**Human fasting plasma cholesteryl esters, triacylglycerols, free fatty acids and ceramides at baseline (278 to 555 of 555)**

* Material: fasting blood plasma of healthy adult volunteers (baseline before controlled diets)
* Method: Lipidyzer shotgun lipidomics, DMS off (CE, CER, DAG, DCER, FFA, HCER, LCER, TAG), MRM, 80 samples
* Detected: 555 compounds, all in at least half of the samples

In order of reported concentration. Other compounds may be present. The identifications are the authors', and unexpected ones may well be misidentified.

278. TG 16:1_30:1
279. TG 16:0_37:3
280. TG 12:0_36:4
281. TG 18:0_30:1
282. TG 22:5_32:0
283. TG 16:0_37:0
284. CE 22:4
285. TG 14:1_36:3
286. TG 20:4_38:5
287. TG 18:1_26:0
288. TG 18:3_36:5
289. HexCer 18:1;O2/16:0
290. TG 20:3_34:3
291. TG 20:2_32:1
292. TG 18:2_31:1
293. TG 18:1_38:7
294. TG 20:3_36:1
295. TG 18:1_37:2
296. TG 16:1_35:2
297. TG 18:2_28:1
298. TG 16:0_28:1
299. TG 18:1_40:5
300. TG 16:1_33:1
301. TG 16:0_33:0
302. TG 18:1_37:0
303. TG 20:0_34:1
304. TG 22:5_34:3
305. TG 18:3_30:1
306. HexCer with a 22:0 acyl chain
307. TG 18:2_35:0
308. CE 12:0
309. TG 18:2_40:6
310. TG 18:2_40:7
311. HexCer with a 24:1 acyl chain
312. TG 20:4_38:6
313. TG 22:5_34:0
314. TG 16:1_38:3
315. TG 16:1_38:6
316. TG 20:4_36:5
317. TG 20:3_34:0
318. TG 22:6_36:1
319. TG 18:1_37:3
320. TG 18:2_36:6
321. TG 18:1_40:8
322. TG 18:3_38:5
323. TG 22:6_32:2
324. TG 22:5_36:4
325. TG 16:0_38:1
326. TG 14:0_30:1
327. TG 16:1_35:1
328. TG 20:5_36:4
329. TG 20:0_32:4
330. TG 18:1_39:1
331. TG 18:3_33:1
332. TG 17:0_34:3
333. TG 14:0_30:0
334. TG 17:0_36:1
335. TG 18:0_33:1
336. TG 20:4_36:0
337. TG 20:0_34:2
338. DG 18:0_18:2
339. DG 14:0_14:0
340. TG 20:1_32:1
341. TG 18:0_35:1
342. TG 22:5_30:0
343. LPC 14:0
344. TG 18:2_37:0
345. TG 20:4_38:4
346. TG 20:2_34:3
347. TG 20:0_36:2
348. TG 20:1_36:4
349. TG 18:3_38:4
350. TG 14:0_38:4
351. TG 14:0_38:5
352. TG 18:2_26:0
353. TG 20:2_32:0
354. TG 18:2_38:1
355. TG 20:5_32:1
356. TG 20:0_32:3
357. TG 12:0_32:1
358. TG 18:2_40:5
359. TG 18:0_38:3
360. TG 17:0_32:1
361. TG 22:6_30:0
362. TG 18:3_35:1
363. Cer 18:1;O2/16:0
364. TG 20:0_36:3
365. TG 20:2_36:4
366. TG 16:0_31:0
367. TG 18:1_37:1
368. TG 20:3_32:2
369. TG 18:2_37:2
370. TG 22:4_36:2
371. DG 18:1_20:4
372. TG 16:0_35:0
373. TG 15:0_34:3
374. TG 20:5_32:0
375. TG 12:0_36:1
376. DG 16:1_18:2
377. TG 20:1_34:3
378. TG 20:5_36:1
379. TG 16:1_33:2
380. TG 22:4_36:3
381. TG 14:0_35:2
382. TG 20:1_32:0
383. TG 18:1_30:3
384. TG 20:4_30:0
385. TG 15:0_36:1
386. TG 18:0_34:4
387. TG 18:1_29:0
388. TG 16:1_34:4
389. TG 22:5_36:1
390. TG 18:1_28:2
391. TG 18:2_40:8
392. TG 18:1_34:5
393. TG 18:1_37:4
394. TG 14:0_38:3
395. FA 18:4
396. TG 16:0_37:1
397. TG 16:1_40:7
398. TG 16:1_32:3
399. TG 16:0_28:2
400. TG 16:1_40:6
401. TG 18:2_39:1
402. TG 16:0_31:1
403. TG 20:5_34:3
404. TG 22:5_32:2
405. TG 18:3_38:6
406. TG 18:0_30:2
407. TG 16:0_36:7
408. TG 16:1_35:3
409. TG 20:2_32:2
410. TG 22:4_32:1
411. TG 20:2_34:0
412. TG 12:0_34:3
413. TG 18:0_32:3
414. TG 18:2_33:3
415. TG 18:2_37:3
416. TG 16:1_30:2
417. TG 16:0_40:4
418. TG 16:1_38:2
419. TG 16:0_26:0
420. TG 14:0_33:1
421. TG 15:0_32:1
422. TG 14:1_32:1
423. TG 20:1_32:2
424. TG 18:0_40:7
425. DG 18:2_20:4
426. TG 20:4_33:1
427. TG 20:4_35:1
428. TG 12:0_32:0
429. TG 18:0_38:2
430. TG 16:0_37:4
431. TG 18:0_40:6
432. TG 17:0_32:0
433. TG 18:0_28:0
434. TG 16:1_36:0
435. TG 14:0_30:2
436. TG 17:0_34:0
437. TG 20:1_36:1
438. TG 18:3_38:3
439. TG 22:4_32:0
440. TG 20:5_34:0
441. TG 14:0_38:6
442. TG 16:0_30:3
443. TG 18:2_37:1
444. TG 14:0_35:1
445. TG 20:1_34:0
446. TG 22:1_32:4
447. TG 20:3_30:0
448. TG 22:6_38:5
449. TG 14:0_34:4
450. TG 18:2_29:0
451. TG 14:0_32:3
452. TG 14:1_34:3
453. Hex2Cer 24:1
454. DG 14:0_18:1
455. TG 16:0_33:3
456. TG 18:0_33:0
457. TG 18:3_33:2
458. TG 17:0_32:2
459. TG 20:4_38:3
460. TG 18:0_38:7
461. CE 22:2
462. TG 18:1_40:4
463. TG 20:2_36:1
464. TG 18:3_36:0
465. TG 22:4_34:3
466. TG 18:1_26:1
467. TG 18:2_38:8
468. TG 18:1_24:0
469. TG 12:0_34:0
470. TG 16:1_28:0
471. TG 22:1_32:3
472. TG 20:4_30:1
473. TG 14:0_36:0
474. TG 18:1_38:0
475. TG 12:0_32:2
476. CE 22:0
477. TG 22:6_33:1
478. TG 16:0_32:4
479. TG 18:1_32:4
480. TG 22:5_36:5
481. TG 20:3_38:5
482. TG 16:0_42:7
483. TG 18:3_28:0
484. TG 14:1_36:1
485. TG 14:0_38:2
486. TG 18:2_30:3
487. TG 22:1_30:3
488. TG 15:0_34:0
489. TG 20:4_34:4
490. TG 22:6_38:6
491. TG 16:1_33:0
492. TG 22:6_38:4
493. TG 14:0_28:0
494. TG 22:5_38:5
495. TG 15:0_32:2
496. TG 18:3_30:2
497. TG 14:1_32:0
498. TG 22:4_34:0
499. TG 18:1_34:6
500. TG 14:1_34:0
501. TG 18:2_28:2
502. TG 14:0_33:2
503. TG 16:0_42:6
504. TG 22:6_30:1
505. TG 16:0_34:5
506. TG 20:4_33:2
507. TG 18:3_33:0
508. TG 18:1_40:2
509. TG 18:1_29:1
510. Cer 18:1;O2/20:0
511. TG 20:5_38:5
512. TG 18:3_31:0
513. TG 15:0_32:0
514. TG 18:0_31:0
515. TG 20:0_32:0
516. TG 12:0_30:0
517. TG 16:0_40:2
518. TG 14:0_28:1
519. TG 18:2_34:6
520. TG 20:5_32:2
521. TG 16:0_26:1
522. TG 20:4_38:2
523. TG 16:0_38:0
524. TG 16:0_40:3
525. TG 20:0_32:1
526. TG 12:0_30:1
527. TG 16:1_31:0
528. TG 18:1_40:1
529. TG 22:1_30:2
530. TG 20:2_30:0
531. TG 18:0_28:1
532. TG 14:1_32:2
533. CE 22:1
534. TG 22:5_38:6
535. TG 15:0_40:7
536. TG 18:2_24:0
537. TG 20:4_33:0
538. TG 18:2_26:1
539. TG 20:0_32:2
540. TG 16:1_28:1
541. TG 20:1_30:0
542. TG 22:4_30:0
543. TG 16:0_24:0
544. TG 12:0_24:0
545. TG 20:3_30:1
546. TG 17:0_30:0
547. TG 16:0_29:0
548. Cer 18:1;O2/18:0
549. DG 18:1_22:6
550. TG 14:0_26:0
551. TG 20:4_30:2
552. TG 18:1_27:0
553. TG 16:0_29:1
554. TG 20:4_31:0
555. HexCer with a 22:1 acyl chain